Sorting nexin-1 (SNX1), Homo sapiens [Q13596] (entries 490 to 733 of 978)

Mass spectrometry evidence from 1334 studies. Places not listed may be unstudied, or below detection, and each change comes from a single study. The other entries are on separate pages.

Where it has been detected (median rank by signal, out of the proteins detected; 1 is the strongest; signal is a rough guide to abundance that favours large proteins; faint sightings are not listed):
SKM-1 cells: no. 1700 of 6000 (1 study)
tumor interstitial fluid: no. 1000 of 2200 (1 study)
podocytes: no. 1100 of 2700 (2 studies, 1100 to 1200)
diffuse intrinsic pontine glioma cells: no. 1100 of 2600 (1 study)
AsPC-1 cells: no. 1400 of 4000 (3 studies, 1200 to 1400)
Caco-2 cells (Homo sapiens with Severe acute respiratory syndrome coronavirus 2): no. 1600 of 5100 (4 studies, 1000 to 2100)
embryonic stem cells: no. 1900 of 7100 (6 studies, 940 to 2800)
menstrual blood-derived mesenchymal stem cells: no. 790 of 1300 (1 study)
Capan-2 cells: no. 1100 of 2400 (3 studies, 860 to 1300)
KM12C cells: no. 1800 of 6800 (1 study)
HEK293 Flp-In cells: no. 2000 of 8400 (1 study)
bone marrow plasma cells: no. 1600 of 4900 (2 studies, 1200 to 1900)
gingival crevicular fluid (Homo sapiens with microbial community): no. 1100 of 2500 (1 study)
urothelial tumoroids: no. 1400 of 3800 (1 study)
stratum corneum: no. 1300 of 3500 (1 study)
CA1 region of hippocampus: no. 1600 of 5300 (1 study)
nasal mucosa: no. 1400 of 4000 (1 study)
PeTa cells: no. 1400 of 3700 (1 study)
bone marrow mesenchymal stem cells: no. 1400 of 4000 (3 studies, 970 to 1600)
thymus: no. 1200 of 3100 (1 study)
paraganglioma: no. 1300 of 3500 (1 study)
iPSC-derived midbrain progenitor cells: no. 1800 of 6700 (1 study)
patient-derived tumoroids: no. 1800 of 6600 (1 study)
A431 cells: no. 1800 of 6200 (4 studies, 980 to 2600)
A2780 cells: no. 1900 of 7300 (3 studies, 1700 to 2000)
HL-60 cells: no. 1400 of 3800 (5 studies, 760 to 1600)
fibroblasts (Homo sapiens with Human betaherpesvirus 5): no. 1900 of 6900 (1 study)
medulla oblongata: no. 1200 of 2900 (1 study)
SeAx cells: no. 1300 of 3500 (1 study)
MDA-MB-436 cells: no. 910 of 1600 (1 study)
HT-1080 cells: no. 1600 of 5000 (5 studies, 1300 to 1700)
RPE1 cells: no. 1200 of 3000 (5 studies, 910 to 1900)
cancer cell lines: no. 1900 of 6900 (2 studies, 960 to 2800)
Caki-2 cells: no. 1300 of 3300 (1 study)
KM12SM cells: no. 1900 of 6700 (1 study)
EGI-1 cells: no. 1700 of 5800 (1 study)
pancreatic stroma: no. 1000 of 2000 (1 study)
SNU-387 cells: no. 1800 of 6300 (2 studies, 1400 to 2200)
KM12L4a cells: no. 1700 of 5600 (1 study)
dermis: no. 1200 of 2500 (2 studies, 980 to 1300)
peripheral blood leukocytes: no. 1500 of 4100 (1 study)
JHOC-5 cells: no. 1900 of 6900 (2 studies)
SK-N-BE(2) cells (Homo sapiens with Human alphaherpesvirus 3): no. 1700 of 5600 (1 study)
left ventricle: no. 1600 of 5000 (5 studies, 1400 to 2600)
liver: no. 1600 of 4700 (20 studies, middle half 1400 to 1800)
pancreatic ductal adenocarcinoma cells: no. 870 of 1400 (1 study)
astrocytes (Homo sapiens with Severe acute respiratory syndrome coronavirus 2): no. 1700 of 5600 (1 study)
stem cell-derived cardiomyocyte aggregates: no. 1500 of 4000 (1 study)
pancreatic islets: no. 1600 of 4700 (3 studies, 1400 to 2000)
liver metastasis: no. 1900 of 7000 (1 study)
SaOS-2 cells: no. 1700 of 5400 (2 studies, 1600 to 1800)
CD8+ T cells: no. 1200 of 2800 (2 studies, 920 to 1500)
myocardium: no. 1200 of 2800 (1 study)
prostate cancer cells: no. 2000 of 7100 (3 studies, 1000 to 2300)
limbal epithelial stem cells: no. 1500 of 4100 (1 study)
induced pluripotent stem cells: no. 2000 of 7300 (18 studies, middle half 1600 to 2400)
MDA-MB-415 cells: no. 1500 of 4000 (1 study)
ECRF24 cells: no. 1300 of 3300 (1 study)
medulloblastoma: no. 2100 of 7700 (2 studies, 1600 to 2500)
hTERT-BJ-5ta fibroblasts: no. 1100 of 2300 (1 study)
OPM-2 cells: no. 2100 of 8100 (1 study)
exocrine pancreas: no. 1800 of 5800 (2 studies, 1700 to 1800)
astrocytes (Homo sapiens with Human immunodeficiency virus 1 with Severe acute respiratory syndrome coronavirus 2): no. 1800 of 5600 (1 study)
hippocampal graft (Homo sapiens with Mus musculus): no. 2100 of 7600 (1 study)
ReN-derived astrocytes: no. 1100 of 2300 (1 study)
colon mucosa: no. 1400 of 3700 (4 studies, 1300 to 1500)
SW1990 cells: no. 2000 of 7000 (1 study)
Hs 766T cells: no. 1200 of 2400 (2 studies, 1100 to 1300)
intermediate monocytes: no. 1500 of 4100 (1 study)
bronchial epithelial cells (Homo sapiens with Severe acute respiratory syndrome-related coronavirus): no. 1800 of 5400 (1 study)
iPSC-derived midbrain dopaminergic neurons: no. 2000 of 6800 (2 studies, 1700 to 2200)
occipital cortex: no. 1500 of 3800 (1 study)
THP-1 cells: no. 1600 of 4800 (16 studies, middle half 1400 to 1800)
olfactory mucosa: no. 1400 of 3300 (1 study)
naive T cells: no. 1800 of 5400 (1 study)
head and neck squamous cell carcinoma tumor: no. 2300 of 9200 (1 study)
HEK293T cells: no. 1800 of 5500 (41 studies, middle half 1300 to 2100)
MUTZ-3 cells: no. 1500 of 4200 (1 study)
HMC3 cells: no. 2200 of 8100 (2 studies, 920 to 3400)
iPSC-derived cardioids: no. 1600 of 4600 (1 study)
MDA-MB-468 cells: no. 1800 of 5600 (5 studies, 950 to 2400)
tear fluid: no. 1300 of 3100 (4 studies, 300 to 1500)
kidney organoids: no. 1500 of 3800 (2 studies)
HGEK-16 gingival keratinocytes (Homo sapiens with Aggregatibacter aphrophilus with Aggregatibacter actinomycetemcomitans): no. 1400 of 3300 (1 study)
T-REx-293 cells: no. 2000 of 7100 (2 studies, 1400 to 2700)
SU.86.86 cells: no. 2200 of 7900 (1 study)
DKFZ-BT66 cells: no. 1800 of 5700 (1 study)
HCT-15 cells: no. 1900 of 5900 (2 studies, 1700 to 2000)
143B cells: no. 1600 of 4500 (1 study)
MEG-01 cells: no. 2100 of 7300 (2 studies, 2000 to 2100)
iPSC-derived cardiomyocytes: no. 1900 of 6000 (7 studies, 1000 to 3500)
differentiated neurons: no. 1400 of 3200 (1 study)
OKF6/TERT1 cells: no. 1600 of 4100 (1 study)
prostate: no. 1200 of 2500 (3 studies, 1000 to 1400)
Huh7 cells (Homo sapiens with Severe acute respiratory syndrome coronavirus 2): no. 1900 of 5900 (2 studies, 1100 to 2700)
SQ20B cells: no. 1400 of 3200 (1 study)
451Lu cells: no. 1500 of 4000 (1 study)
HMy2.C1R cells: no. 2200 of 7700 (1 study)
H9 embryonic stem cells: no. 1700 of 4600 (1 study)
trigeminal ganglion: no. 1200 of 2300 (1 study)
soleus muscle: no. 1700 of 4700 (2 studies, 990 to 2400)
SK-MEL-239 cells: no. 1700 of 4700 (1 study)
HGEK-16 gingival keratinocytes (Homo sapiens with Aggregatibacter actinomycetemcomitans): no. 1400 of 3300 (1 study)
jejunal mucosa: no. 2000 of 6400 (1 study)
epidermis: no. 1200 of 2300 (3 studies, 720 to 1700)
D283 Med cells: no. 2400 of 9600 (1 study)
temporal artery: no. 1600 of 4200 (1 study)
glioblastoma stem cells: no. 1500 of 3400 (1 study)
C3A cells: no. 1500 of 3400 (1 study)
293T cells: no. 1800 of 5400 (2 studies, 1800 to 1900)
sensorimotor cortex: no. 1400 of 3200 (1 study)
brain organoids (Homo sapiens with Oropouche virus): no. 1800 of 5200 (1 study)
right atrial appendage: no. 1600 of 3900 (1 study)
olfactory bulb: no. 1400 of 3000 (2 studies, 980 to 1800)
middle temporal gyrus: no. 1400 of 3200 (1 study)
colon organoids: no. 1900 of 5400 (2 studies, 1300 to 2400)
HEK293 cells: no. 2000 of 6000 (45 studies, middle half 1300 to 2300)
gastric cancer cell lines: no. 2200 of 7500 (1 study)
cardiac microtissue: no. 1500 of 3300 (1 study)
H1688 cells: no. 1200 of 2200 (1 study)
thyroid: no. 1100 of 1900 (3 studies, 1100 to 1500)
tumor-associated macrophages: no. 1700 of 4700 (2 studies, 980 to 2500)
jejunal enterocytes: no. 2000 of 6200 (1 study)
iPSC-derived cortical neurons: no. 1900 of 5500 (2 studies, 1300 to 2500)
monocytes (Homo sapiens with Zika virus): no. 1400 of 2800 (1 study)
Purkinje cells: no. 1500 of 3400 (1 study)
HK-2 cells: no. 1700 of 4600 (2 studies, 1200 to 2300)
NIH:OVCAR-3 cells: no. 1800 of 4900 (1 study)
HPAF-II cells: no. 1600 of 3800 (2 studies)
mature scar: no. 970 of 1400 (1 study)
small airway: no. 1300 of 2600 (1 study)
CFPAC-1 cells: no. 1200 of 2200 (2 studies, 1000 to 1400)
frontal cortex: no. 1600 of 3900 (4 studies, 1100 to 2100)
pancreatic neuroendocrine neoplasm: no. 2200 of 7000 (1 study)
pancreas: no. 1700 of 4500 (5 studies, 1500 to 2600)
IGROV1 cells: no. 1900 of 5200 (1 study)
AMO-1 cells: no. 1600 of 3900 (2 studies, 1300 to 2000)
hESC-derived organoids: no. 2200 of 7200 (1 study)
dentate gyrus: no. 1800 of 4900 (1 study)
intestinal organoid monolayers (Homo sapiens with microbial community): no. 2100 of 6300 (1 study)
internal thoracic artery endothelial cells: no. 1400 of 3000 (1 study)
H4 cells: no. 1900 of 5100 (1 study)
BJ fibroblasts: no. 1300 of 2500 (1 study)
BxPC-3 cells: no. 1500 of 3300 (3 studies, 1100 to 1500)
myotubes: no. 1300 of 2500 (3 studies, 720 to 1400)
peripheral blood leukemia cells: no. 2000 of 5600 (3 studies, 1800 to 2400)
HCCLM3 cells: no. 2000 of 5800 (1 study)
DLD-1 cells: no. 1700 of 4200 (8 studies, middle half 1300 to 1800)
RMG-1 cells: no. 1300 of 2500 (1 study)
skeletal muscle myotubes: no. 1500 of 3400 (2 studies, 1200 to 1900)
PC-3 and PC-3M cells: no. 1400 of 2600 (1 study)
786-O cells: no. 1100 of 1600 (1 study)
ascending colon: no. 1300 of 2300 (1 study)
CD3+ T cells: no. 1500 of 3100 (1 study)
Huh7 cells (Homo sapiens with SARS coronavirus): no. 2100 of 6500 (1 study)
C-28/I2 cells: no. 1600 of 3800 (1 study)
LN-18 cells: no. 1300 of 2300 (1 study)
iPSC-derived cardiac cells: no. 2200 of 6800 (1 study)
amnion: no. 1200 of 2100 (1 study)
HEK293A cells: no. 1800 of 4400 (1 study)
LUHMES cells: no. 1900 of 4700 (2 studies, 1700 to 2000)
regulatory T cells: no. 1500 of 3100 (1 study)
hepatocyte-like cells: no. 1500 of 3300 (1 study)
HGEK-16 gingival keratinocytes (Homo sapiens with Aggregatibacter aphrophilus): no. 1600 of 3300 (1 study)
induced neurons: no. 2100 of 5900 (5 studies, 210 to 2300)
pheochromocytoma cells: no. 1600 of 3600 (1 study)
pluripotent stem cell-derived neurons: no. 1700 of 4100 (1 study)
iPSC-derived podocytes: no. 1600 of 3400 (1 study)
bronchial epithelial cells: no. 1700 of 3700 (3 studies, 910 to 1900)
KURAMOCHI cells: no. 2000 of 5100 (1 study)
skeletal muscle: no. 1600 of 3200 (5 studies, 1300 to 2800)
NCI-H1975 cells: no. 2100 of 5500 (2 studies, 1700 to 2400)
intrahepatic cholangiocarcinoma cell lines: no. 1400 of 2700 (1 study)
IMR-32 cells: no. 1600 of 3200 (1 study)
medulloblastoma tumor: no. 2500 of 8300 (1 study)
left ventricle myocardium: no. 1500 of 2800 (1 study)
carotid atherosclerotic plaque: no. 1500 of 3000 (2 studies, 770 to 2300)
meninges: no. 1500 of 2800 (2 studies, 1400 to 1500)
aortic smooth muscle cells: no. 2000 of 5300 (1 study)
germinal vesicle oocytes: no. 2200 of 6000 (1 study)
Caki-1 cells: no. 1500 of 2800 (2 studies)
SU-DIPGXIII cells: no. 1400 of 2600 (1 study)
seminal vesicle: no. 1200 of 1800 (1 study)
SK-HEP-1 cells: no. 1700 of 3600 (1 study)
2-cell embryo: no. 2200 of 6100 (1 study)
WPMY-1 cells: no. 1600 of 3100 (1 study)
Calu-3 cells: no. 2500 of 7400 (2 studies, 2000 to 2900)
NCI-H23 cells: no. 2100 of 5400 (2 studies, 1400 to 2800)
THP-1 cells (Homo sapiens with Mycobacterium marinum): no. 1600 of 3100 (1 study)
oral squamous cell carcinoma tissue: no. 1200 of 1700 (1 study)
lung alveoli: no. 1200 of 1700 (1 study)
OMM2.3 cells: no. 1600 of 3300 (1 study)
Caco-2 cells: no. 2100 of 5200 (5 studies, 1000 to 2200)
ACHN cells: no. 1700 of 3400 (1 study)
ventricular zone: no. 1500 of 2600 (1 study)
colorectal adenoma: no. 2100 of 5200 (2 studies, 1700 to 2500)
HSMM-C3 cells: no. 1900 of 4100 (1 study)
sputum: no. 1400 of 2200 (2 studies, 1000 to 1700)
MIA PaCa-2 cells: no. 2100 of 5200 (11 studies, middle half 1200 to 2300)
H1944 cells: no. 1500 of 2700 (1 study)
HGEK-16 gingival keratinocytes: no. 1600 of 3100 (1 study)
esophageal epithelium: no. 1500 of 2500 (1 study)
metastatic tumor: no. 1300 of 2100 (1 study)
conventional CD4+ T cells: no. 1600 of 3000 (1 study)
RCC4 cells: no. 2300 of 6300 (1 study)
ES-2 cells: no. 2000 of 4800 (1 study)
CD8+ T cell clones: no. 1600 of 2800 (1 study)
pancreatic stellate cells: no. 1900 of 4200 (1 study)
QBI-293 cells: no. 2500 of 7000 (1 study)
DKFZ-BT40 cells: no. 2200 of 5600 (1 study)
nasal epithelium ALI culture: no. 1900 of 4300 (1 study)
HEK293T cells (Homo sapiens with Severe acute respiratory syndrome coronavirus 2): no. 2200 of 5200 (1 study)
parietal cortex: no. 1800 of 3700 (1 study)
prostate cancer organoids: no. 2500 of 7100 (1 study)
colon goblet cells: no. 2500 of 6800 (1 study)
cerebellum: no. 1800 of 3700 (4 studies, 1500 to 2200)
platelets: no. 1800 of 3500 (3 studies, 810 to 2100)
SUIT-2 cells: no. 1400 of 2300 (2 studies, 1200 to 1700)
dorsolateral prefrontal cortex: no. 1600 of 2800 (1 study)
HepAD38 cells: no. 2000 of 4400 (1 study)
exocrine pancreas parenchyma: no. 1500 of 2500 (1 study)
nasal epithelium ALI culture (Homo sapiens with Severe acute respiratory syndrome coronavirus 2): no. 2000 of 4300 (1 study)
intestine: no. 1500 of 2400 (2 studies, 1400 to 1500)
patient-derived glioblastoma cells: no. 1900 of 4100 (1 study)
Expi293F cells: no. 1800 of 3400 (1 study)
alveolar type 2 epithelial cells: no. 1600 of 2600 (1 study)
primary hepatocytes: no. 2300 of 5400 (2 studies, 2200 to 2400)
NCI-H1650 cells: no. 1800 of 3300 (1 study)
acute myeloid leukemia cells: no. 2000 of 4300 (1 study)
carotid artery: no. 1400 of 2200 (1 study)
HepaRG cells: no. 1500 of 2400 (1 study)
jejunal enteroids: no. 2500 of 6700 (1 study)
muscle-tendon tissue: no. 1700 of 3000 (1 study)
aortic valve: no. 1900 of 3800 (1 study)
adipose-derived stem cells: no. 1700 of 3100 (1 study)
myospheres: no. 1600 of 2500 (1 study)
JSQ-3 cells: no. 1800 of 3300 (1 study)
H4 neuroglioma cells: no. 1900 of 3500 (1 study)
WM-266-4 cells: no. 1600 of 2500 (1 study)
SEM cells: no. 2900 of 8100 (1 study)
frontal lobe: no. 1700 of 3000 (1 study)
mammary xenograft tumor (Homo sapiens with Mus musculus): no. 2900 of 8100 (1 study)
craniopharyngioma: no. 1900 of 3600 (1 study)
LP-1 cells: no. 2900 of 8100 (1 study)